Title: Zymomonas mobilis ZMO0266 (Uncharacterized protein)

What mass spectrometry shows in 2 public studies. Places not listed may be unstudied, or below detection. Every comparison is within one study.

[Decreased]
• cellobiose-adapted growth vs glucose growth, in extracellular fraction (culture supernatant) of Zymomonas mobilis ZM4 expressing Caulobacter crescentus glycosyl hydrolase GH3: quantified only in glucose (n=3)
• 15 mM NH4Cl added for 120 min vs N2-fixing control without ammonium, in anaerobic minimal-medium cultures of Zymomonas mobilis ZM4 grown on glucose: 1.5-fold (n=2)
• 6 h vs first sample during ammonium-limited shift to N2 fixation, in anaerobic minimal-medium cultures of Zymomonas mobilis ZM4 grown on glucose: 2.3-fold (n=3)